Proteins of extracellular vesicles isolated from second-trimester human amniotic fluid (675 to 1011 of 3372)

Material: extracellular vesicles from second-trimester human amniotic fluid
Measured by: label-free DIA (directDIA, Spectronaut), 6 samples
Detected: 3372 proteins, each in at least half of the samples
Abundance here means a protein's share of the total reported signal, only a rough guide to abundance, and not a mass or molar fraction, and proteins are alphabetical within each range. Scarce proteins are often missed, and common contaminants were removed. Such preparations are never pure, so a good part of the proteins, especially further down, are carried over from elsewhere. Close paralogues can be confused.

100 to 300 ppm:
ABCB6 – ATP-binding cassette sub-family B member 6 [Q9NP58]
APOM – Apolipoprotein M [O95445]
APPL2 – DCC-interacting protein 13-beta [Q8NEU8]
ARHGAP17 – Rho GTPase-activating protein 17 [Q68EM7]
ARPC2 – Actin-related protein 2/3 complex subunit 2 [O15144]
ASL – Argininosuccinate lyase [P04424]
CAPS – Calcyphosin [Q13938]
CAPZA1 – F-actin-capping protein subunit alpha-1 [P52907]
CCT3 – T-complex protein 1 subunit gamma [P49368]
CD58 – Lymphocyte function-associated antigen 3 [P19256]
CLIC4 – Chloride intracellular channel protein 4 [Q9Y696]
CMPK1 – UMP-CMP kinase [P30085]
CPA2 – Carboxypeptidase A2 [P48052]
CRABP2 – Cellular retinoic acid-binding protein 2 [P29373]
CXADR – Coxsackievirus and adenovirus receptor [P78310]
EHD2 – EH domain-containing protein 2 [Q9NZN4]
ESD – S-formylglutathione hydrolase [P10768]
F3 – Tissue factor [P13726]
FERMT3 – Fermitin family homolog 3 [Q86UX7]
FETUB – Fetuin-B [Q9UGM5]
GALE – UDP-glucose 4-epimerase [Q14376]
GNPDA1 – Glucosamine-6-phosphate deaminase 1 [P46926]
GRTP1 – Growth hormone-regulated TBC protein 1 [Q5TC63]
ITCH – E3 ubiquitin-protein ligase Itchy homolog [Q96J02]
LAMA3 – Laminin subunit alpha-3 [Q16787]
LANCL1 – Glutathione S-transferase LANCL1 [O43813]
LEFTY2 – Left-right determination factor 2 [O00292]
MAPK3 – Mitogen-activated protein kinase 3 [P27361]
MEST – Mesoderm-specific transcript homolog protein [Q5EB52]
MOB1B/MOB1A – MOB kinase activator 1B [Q7L9L4]
MUC12 – Mucin-12 [Q9UKN1]
NAGK – N-acetyl-D-glucosamine kinase [Q9UJ70]
NLRP6 – NACHT, LRR and PYD domains-containing protein 6 [P59044]
POSTN – Periostin [Q15063]
PPP1CC – Serine/threonine-protein phosphatase PP1-gamma catalytic subunit [P36873]
PRKCI – Protein kinase C iota type [P41743]
PTPA – Serine/threonine-protein phosphatase 2A activator [Q15257]
RAB17 – Ras-related protein Rab-17 [Q9H0T7]
RAB21 – Ras-related protein Rab-21 [Q9UL25]
RAB29 – Ras-related protein Rab-7L1 [O14966]
RAB6A – Ras-related protein Rab-6A [P20340]
RPS4X – Small ribosomal subunit protein eS4, X isoform [P62701]
SCIN – Scinderin [Q9Y6U3]
SEPTIN2 – Septin-2 [Q15019]
SERPINB1 – Leukocyte elastase inhibitor [P30740]
STEAP4 – Metalloreductase STEAP4 [Q687X5]
STIP1 – Stress-induced-phosphoprotein 1 [P31948]
STXBP1 – Syntaxin-binding protein 1 [P61764]
SULT1A3/SULT1A4 – Sulfotransferase 1A3 [P0DMM9]
SYPL1 – Synaptophysin-like protein 1 [Q16563]
TALDO1 – Transaldolase [P37837]
TJP2 – Tight junction protein 2 [Q9UDY2]
TPPP3 – Tubulin polymerization-promoting protein family member 3 [Q9BW30]
UGDH – UDP-glucose 6-dehydrogenase [O60701]
UNC5CL – UNC5C-like protein [Q8IV45]
UPK1B – Uroplakin-1b [O75841]
VAMP8 – Vesicle-associated membrane protein 8 [Q9BV40]
WASF2 – Actin-binding protein WASF2 [Q9Y6W5]
XPNPEP1 – Xaa-Pro aminopeptidase 1 [Q9NQW7]

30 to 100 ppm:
A0A0J9YY99 – Ig-like domain-containing protein
A0A1W2PNV4 – Actin-related protein 2/3 complex subunit 1A
ABCB1 – ATP-dependent translocase ABCB1 [P08183]
ABCB11 – Bile salt export pump [O95342]
ABCC6 – ATP-binding cassette sub-family C member 6 [O95255]
ABHD14B – Putative protein-lysine deacylase ABHD14B [Q96IU4]
ABI1 – Abl interactor 1 [Q8IZP0]
ABR – Active breakpoint cluster region-related protein [Q12979]
ACLY – ATP-citrate synthase [P53396]
ACP3 – Prostatic acid phosphatase [P15309]
ADAM9 – Disintegrin and metalloproteinase domain-containing protein 9 [Q13443]
ADGRL2 – Adhesion G protein-coupled receptor L2 [A0A6I8PLG0]
AHCYL2 – Adenosylhomocysteinase 3 [Q96HN2]
AKR1B1 – Aldo-keto reductase family 1 member B1 [P15121]
AKR7A2 – Aflatoxin B1 aldehyde reductase member 2 [O43488]
ALDH1L1 – Cytosolic 10-formyltetrahydrofolate dehydrogenase [O75891]
ALDH7A1 – Alpha-aminoadipic semialdehyde dehydrogenase [P49419]
ALDH9A1 – 4-trimethylaminobutyraldehyde dehydrogenase [P49189]
ANXA8L1 – Annexin A8-like protein 1 [Q5VT79]
AP2A1 – AP-2 complex subunit alpha-1 [O95782]
AP2B1 – AP-2 complex subunit beta [P63010]
ARF5 – ADP-ribosylation factor 5 [P84085]
ARHGAP27 – Rho GTPase-activating protein 27 [Q6ZUM4]
ARL15 – ADP-ribosylation factor-like protein 15 [Q9NXU5]
ARPC1A – Actin-related protein 2/3 complex subunit 1A [Q92747]
ARPC5 – Actin-related protein 2/3 complex subunit 5 [O15511]
ART4 – Ecto-ADP-ribosyltransferase 4 [Q93070]
ATP1B3 – Sodium/potassium-transporting ATPase subunit beta-3 [P54709]
ATP6V1A – V-type proton ATPase catalytic subunit A [P38606]
ATP6V1B2 – V-type proton ATPase subunit B, brain isoform [P21281]
ATP9A – Probable phospholipid-transporting ATPase IIA [O75110]
BAIAP2L2 – BAR/IMD domain-containing adapter protein 2-like 2 [Q6UXY1]
BANF1 – Barrier-to-autointegration factor [O75531]
BPIFB1 – BPI fold-containing family B member 1 [Q8TDL5]
C1QA – Complement C1q subcomponent subunit A [P02745]
C8B – Complement component C8 beta chain [P07358]
CAMK2D – Calcium/calmodulin-dependent protein kinase type II subunit delta [Q13557]
CAPN2 – Calpain-2 catalytic subunit [P17655]
CARHSP1 – Calcium-regulated heat-stable protein 1 [Q9Y2V2]
CARMIL1 – F-actin-uncapping protein LRRC16A [Q5VZK9]
CC2D1A – Coiled-coil and C2 domain-containing protein 1A [Q6P1N0]
CCNY – Cyclin-Y [Q8ND76]
CCT2 – T-complex protein 1 subunit beta [P78371]
CCT6A – T-complex protein 1 subunit zeta [P40227]
CCT7 – T-complex protein 1 subunit eta [Q99832]
CCT8 – T-complex protein 1 subunit theta [P50990]
CD151 – CD151 antigen [P48509]
CD99 – CD99 antigen [P14209]
CDH1 – Cadherin-1 [P12830]
CHMP4A – Charged multivesicular body protein 4a [Q9BY43]
CHMP6 – Charged multivesicular body protein 6 [Q96FZ7]
CLIC6 – Chloride intracellular channel protein 6 [Q96NY7]
CMBL – Carboxymethylenebutenolidase homolog [Q96DG6]
COL18A1 – Collagen alpha-1(XVIII) chain [P39060]
COL1A1 – Collagen alpha-1(I) chain [P02452]
COMT – Catechol O-methyltransferase [P21964]
COTL1 – Coactosin-like protein [Q14019]
CPS1 – Carbamoyl-phosphate synthase [ammonia], mitochondrial [P31327]
CRIP2 – Cysteine-rich protein 2 [P52943]
CSNK1A1 – Casein kinase I isoform alpha [P48729]
CSNK1G1 – Casein kinase I isoform gamma-1 [Q9HCP0]
CSNK1G3 – Casein kinase I isoform gamma-3 [Q9Y6M4]
CTDSP1 – Carboxy-terminal domain RNA polymerase II polypeptide A small phosphatase 1 [Q9GZU7]
CTNNA1 – Catenin alpha-1 [P35221]
CTNND1 – Catenin delta-1 [O60716]
CTRB2 – Chymotrypsinogen B2 [Q6GPI1]
CTSD – Cathepsin D [P07339]
CTTN – Src substrate cortactin [Q14247]
CYBRD1 – Plasma membrane ascorbate-dependent reductase CYBRD1 [Q53TN4]
CYRIB – CYFIP-related Rac1 interactor B [Q9NUQ9]
DAB2 – Disabled homolog 2 [P98082]
DDAH2 – Putative hydrolase DDAH2 [O95865]
DNAJA1 – DnaJ homolog subfamily A member 1 [P31689]
DNAJC5 – DnaJ homolog subfamily C member 5 [Q9H3Z4]
DOP1B – Protein DOP1B [Q9Y3R5]
DSTN – Destrin [P60981]
DYNLL1 – Dynein light chain 1, cytoplasmic [P63167]
EBI3 – Interleukin-27 subunit beta [Q14213]
EDNRA – Endothelin-1 receptor [P25101]
EEF1G – Elongation factor 1-gamma [P26641]
EGFR – Epidermal growth factor receptor [P00533]
EIF5A – Eukaryotic translation initiation factor 5A-1 [P63241]
EIF6 – Eukaryotic translation initiation factor 6 [P56537]
EMILIN2 – EMILIN-2 [Q9BXX0]
ESPN – Espin [B1AK53]
FAH – Fumarylacetoacetase [P16930]
FBLN2 – Fibulin-2 [P98095]
FBN1 – Fibrillin-1 [P35555]
FBN2 – Fibrillin-2 [P35556]
FGG – Fibrinogen gamma chain [P02679]
FKBP1A – Peptidyl-prolyl cis-trans isomerase FKBP1A [P62942]
FLOT1 – Flotillin-1 [O75955]
FLOT2 – Flotillin-2 [Q14254]
FLT1 – Vascular endothelial growth factor receptor 1 [P17948]
FTL – Ferritin light chain [P02792]
FUT3 – 3-galactosyl-N-acetylglucosaminide 4-alpha-L-fucosyltransferase FUT3 [P21217]
FZD7 – Frizzled-7 [O75084]
GALNT1 – Polypeptide N-acetylgalactosaminyltransferase 1 [Q10472]
GASK1B – Golgi-associated kinase 1B [Q6UWH4]
GBA1 – Lysosomal acid glucosylceramidase [P04062]
GDI1 – Rab GDP dissociation inhibitor alpha [P31150]
GFPT1 – Glutamine--fructose-6-phosphate aminotransferase [isomerizing] 1 [Q06210]
GJA1 – Gap junction alpha-1 protein [P17302]
GK – Glycerol kinase [P32189]
GLB1 – Beta-galactosidase [P16278]
GMDS – GDP-mannose 4,6 dehydratase [O60547]
GNS – N-acetylglucosamine-6-sulfatase [P15586]
GOT1 – Aspartate aminotransferase, cytoplasmic [P17174]
GPM6B – Neuronal membrane glycoprotein M6-b [Q13491]
GPX4 – Phospholipid hydroperoxide glutathione peroxidase GPX4 [P36969]
GSR – Glutathione reductase, mitochondrial [P00390]
GSS – Glutathione synthetase [P48637]
GSTM2 – Glutathione S-transferase Mu 2 [P28161]
GSTT1 – Glutathione S-transferase theta-1 [P30711]
GUCY2C – Guanylyl cyclase C [P25092]
HEBP2 – Heme-binding protein 2 [Q9Y5Z4]
HEXA – Beta-hexosaminidase subunit alpha [P06865]
HEXB – Beta-hexosaminidase subunit beta [P07686]
HGS – Hepatocyte growth factor-regulated tyrosine kinase substrate [O14964]
HPCAL1 – Hippocalcin-like protein 1 [P37235]
HSP90B1 – Endoplasmin [P14625]
HSPA4 – Heat shock 70 kDa protein 4 [P34932]
HYCC1 – Hyccin [Q9BYI3]
IFITM3 – Interferon-induced transmembrane protein 3 [Q01628]
IGF2 – Insulin-like growth factor 2 [P01344]
IGFALS – Insulin-like growth factor-binding protein complex acid labile subunit [P35858]
IGFBP1 – Insulin-like growth factor-binding protein 1 [P08833]
IGHV3-7 – Immunoglobulin heavy variable 3-7 [P01780]
IGHV3-72 – Immunoglobulin heavy variable 3-72 [A0A4W8ZXM2]
IGKV3-20 – Immunoglobulin kappa variable 3-20 [P01619]
IGKV3D-11/IGKV3-11 – Immunoglobulin kappa variable 3D-11 [A0A0A0MRZ8]
IGLL5 – Immunoglobulin lambda-like polypeptide 5 [B9A064]
ILK – Scaffold protein ILK [Q13418]
IQGAP3 – IQ motif containing GTPase activating protein 3 [F2Z2E2]
ITGA2 – Integrin alpha-2 [P17301]
KEL – Kell blood group glycoprotein [P23276]
KIF12 – Kinesin-like protein [A0A1W2PPS5]
KIF5B – Kinesin-1 heavy chain [P33176]
KRT19 – Keratin, type I cytoskeletal 19 [P08727]
LAMA5 – Laminin subunit alpha-5 [O15230]
LAMC2 – Laminin subunit gamma-2 [Q13753]
LGALS2 – Galectin-2 [P05162]
LGALS8 – Galectin-8 [O00214]
LSM2 – U6 snRNA-associated Sm-like protein LSm2 [Q9Y333]
LTA4H – Leukotriene A-4 hydrolase [P09960]
LYPLA1 – Acyl-protein thioesterase 1 [O75608]
LYPLA2 – Acyl-protein thioesterase 2 [O95372]
MAPK1 – Mitogen-activated protein kinase 1 [P28482]
MAPK13 – Mitogen-activated protein kinase 13 [O15264]
MARVELD3 – MARVEL domain-containing protein 3 [Q96A59]
MCTS1 – Malignant T-cell-amplified sequence 1 [Q9ULC4]
MGAT1 – Alpha-1,3-mannosyl-glycoprotein 2-beta-N-acetylglucosaminyltransferase [P26572]
MINK1 – Misshapen-like kinase 1 [Q8N4C8]
MMP10 – Stromelysin-2 [P09238]
MPST – 3-mercaptopyruvate sulfurtransferase [P25325]
MTAP – S-methyl-5'-thioadenosine phosphorylase [Q13126]
MTHFD1 – C-1-tetrahydrofolate synthase, cytoplasmic [P11586]
MTPN – Myotrophin [P58546]
MVB12B – Multivesicular body subunit 12B [Q9H7P6]
MXRA5 – Matrix-remodeling-associated protein 5 [Q9NR99]
MYH10 – Myosin-10 [P35580]
MYL12B/MYL12A – Myosin regulatory light chain 12B [O14950]
MYO1E – Unconventional myosin-Ie [Q12965]
NAPG – Gamma-soluble NSF attachment protein [Q99747]
NAPRT – Nicotinate phosphoribosyltransferase [Q6XQN6]
NCK2 – Cytoplasmic protein NCK2 [O43639]
NECTIN2 – Nectin-2 [Q92692]
NIT2 – Omega-amidase NIT2 [Q9NQR4]
NNMT – Nicotinamide N-methyltransferase [P40261]
NOTUM – Palmitoleoyl-protein carboxylesterase NOTUM [Q6P988]
NUDT4B/NUDT4 – Diphosphoinositol polyphosphate phosphohydrolase NUDT4B [A0A024RBG1]
OAF – Out at first protein homolog [Q86UD1]
OLA1 – Obg-like ATPase 1 [Q9NTK5]
PAFAH1B2 – Platelet-activating factor acetylhydrolase IB subunit alpha2 [P68402]
PAG1 – Phosphoprotein associated with glycosphingolipid-enriched microdomains 1 [Q9NWQ8]
PAK4 – Serine/threonine-protein kinase PAK 4 [O96013]
PCBD1 – Pterin-4-alpha-carbinolamine dehydratase [P61457]
PCBP2 – Poly(rC)-binding protein 2 [Q15366]
PDIA3 – Protein disulfide-isomerase A3 [P30101]
PDLIM1 – PDZ and LIM domain protein 1 [O00151]
PDLIM5 – PDZ and LIM domain protein 5 [Q96HC4]
PELI1 – E3 ubiquitin-protein ligase pellino homolog 1 [Q96FA3]
PEPD – Xaa-Pro dipeptidase [P12955]
PFKP – ATP-dependent 6-phosphofructokinase, platelet type [Q01813]
PFN2 – Profilin-2 [P35080]
PGLS – 6-phosphogluconolactonase [O95336]
PI4KA – Phosphatidylinositol 4-kinase alpha [P42356]
PKN2 – Serine/threonine-protein kinase N2 [Q16513]
PKP3 – Plakophilin-3 [Q9Y446]
PLD3 – 5'-3' exonuclease PLD3 [Q8IV08]
PLEC – Plectin [Q15149]
PLOD2 – Procollagen-lysine,2-oxoglutarate 5-dioxygenase 2 [O00469]
PLS1 – Plastin-1 [Q14651]
PLSCR4 – Phospholipid scramblase 4 [Q9NRQ2]
PON1 – Serum paraoxonase/arylesterase 1 [P27169]
PPP2R1A – Serine/threonine-protein phosphatase 2A 65 kDa regulatory subunit A alpha isoform [P30153]
PRG2 – Bone marrow proteoglycan [P13727]
PRKCD – Protein kinase C delta type [Q05655]
PRKCZ – Protein kinase C zeta type [Q05513]
PRR15 – Proline-rich protein 15 [Q8IV56]
PRRT1B – Proline rich transmembrane protein 1B [A0A1B0GWB2]
PRXL2B – Prostamide/prostaglandin F synthase [Q8TBF2]
PTGR1 – Prostaglandin reductase 1 [Q14914]
PTK6 – Protein-tyrosine kinase 6 [Q13882]
PTP4A2 – Protein tyrosine phosphatase type IVA 2 [Q12974]
QDPR – Dihydropteridine reductase [P09417]
RAB11FIP1 – Rab11 family-interacting protein 1 [Q6WKZ4]
RAB14 – Ras-related protein Rab-14 [P61106]
RAB20 – Ras-related protein Rab-20 [Q9NX57]
RAB27B – Ras-related protein Rab-27B [O00194]
RAD23B – UV excision repair protein RAD23 homolog B [P54727]
RAP1A – Ras-related protein Rap-1A [P62834]
RBP1 – Retinol-binding protein 1 [P09455]
REG4 – Regenerating islet-derived protein 4 [Q9BYZ8]
RHOF – Rho-related GTP-binding protein RhoF [Q9HBH0]
RHPN2 – Rhophilin-2 [Q8IUC4]
RNH1 – Ribonuclease inhibitor [P13489]
RPL12 – Large ribosomal subunit protein uL11 [P30050]
RPL27 – Large ribosomal subunit protein eL27 [P61353]
RPL4 – Large ribosomal subunit protein uL4 [P36578]
RPS11 – Small ribosomal subunit protein uS17 [P62280]
RPS16 – Small ribosomal subunit protein uS9 [P62249]
RPS26 – Small ribosomal subunit protein eS26 [P62854]
RPS3 – Small ribosomal subunit protein uS3 [P23396]
RPS6KA1 – Ribosomal protein S6 kinase alpha-1 [Q15418]
RSU1 – Ras suppressor protein 1 [Q15404]
S100A4 – Protein S100-A4 [P26447]
S100A8 – Protein S100-A8 [P05109]
SAA4 – Serum amyloid A-4 protein [P35542]
SARS1 – Serine--tRNA ligase, cytoplasmic [P49591]
SCARB2 – Lysosome membrane protein 2 [Q14108]
SCGB3A2 – Secretoglobin family 3A member 2 [Q96PL1]
SERINC5 – Serine incorporator 5 [Q86VE9]
SERPINA4 – Kallistatin [P29622]
SERPINB2 – Plasminogen activator inhibitor 2 [P05120]
SFN – 14-3-3 protein sigma [P31947]
SH3BGRL3 – SH3 domain-binding glutamic acid-rich-like protein 3 [Q9H299]
SLC17A2 – Sodium-dependent phosphate transport protein 3 [O00624]
SLC22A5 – Organic cation/carnitine transporter 2 [O76082]
SLC7A5 – Large neutral amino acids transporter small subunit 1 [Q01650]
SLC9A3 – Sodium/hydrogen exchanger 3 [P48764]
SMAD1 – Mothers against decapentaplegic homolog 1 [Q15797]
SMIM1 – Small integral membrane protein 1 [B2RUZ4]
SMO – Protein smoothened [Q99835]
SNF8 – Vacuolar-sorting protein SNF8 [Q96H20]
SNX3 – Sorting nexin-3 [O60493]
STEAP2 – Metalloreductase STEAP2 [Q8NFT2]
STX2 – Syntaxin-2 [P32856]
SULT1E1 – Sulfotransferase 1E1 [P49888]
TAOK1 – Serine/threonine-protein kinase TAO1 [Q7L7X3]
TBCA – Tubulin-specific chaperone A [O75347]
TCP1 – T-complex protein 1 subunit alpha [P17987]
TES – Testin [Q9UGI8]
TFG – Protein TFG [Q92734]
THY1 – Thy-1 membrane glycoprotein [P04216]
TKT – Transketolase [P29401]
TMEM238 – Transmembrane protein 238 [C9JI98]
TMEM45B – Transmembrane protein 45B [Q96B21]
TPP1 – Tripeptidyl-peptidase 1 [O14773]
TRIP10 – Cdc42-interacting protein 4 [Q15642]
TSPAN14 – Tetraspanin-14 [Q8NG11]
TTC7A – Tetratricopeptide repeat protein 7A [Q9ULT0]
TTLL12 – Tubulin--tyrosine ligase-like protein 12 [Q14166]
TTR – Transthyretin [P02766]
TUBB6 – Tubulin beta-6 chain [Q9BUF5]
TUFM – Elongation factor Tu, mitochondrial [P49411]
TXNDC17 – Thioredoxin domain-containing protein 17 [Q9BRA2]
TXNIP – Thioredoxin-interacting protein [Q9H3M7]
UEVLD – Ubiquitin-conjugating enzyme E2 variant 3 [Q8IX04]
UGP2 – UTP--glucose-1-phosphate uridylyltransferase [Q16851]
UPK1A – Uroplakin-1a [O00322]
USP5 – Ubiquitin carboxyl-terminal hydrolase 5 [P45974]
VAMP5 – Vesicle-associated membrane protein 5 [O95183]
VILL – Villin-like protein [O15195]
VPS26A – Vacuolar protein sorting-associated protein 26A [O75436]
VPS37D – Vacuolar protein sorting-associated protein 37D [Q86XT2]
WASL – Actin nucleation-promoting factor WASL [O00401]
YKT6 – Synaptobrevin homolog YKT6 [O15498]